Title: COPE, Coatomer subunit epsilon, Canis lupus

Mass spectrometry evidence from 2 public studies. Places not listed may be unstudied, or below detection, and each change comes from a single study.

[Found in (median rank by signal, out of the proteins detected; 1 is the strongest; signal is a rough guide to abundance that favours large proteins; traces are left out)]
endothelial colony-forming cells — rank 840 of 7200 (1 study)

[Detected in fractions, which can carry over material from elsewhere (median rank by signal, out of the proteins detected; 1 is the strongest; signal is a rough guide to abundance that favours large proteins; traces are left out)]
duodenum, mucus — rank 560 of 3300 (1 study)
jejunum, mucus — rank 580 of 3500 (1 study)
proximal colon, mucus — rank 570 of 3200 (1 study)
distal colon, mucus — rank 670 of 3600 (1 study)
ileum, mucus — rank 700 of 3100 (1 study)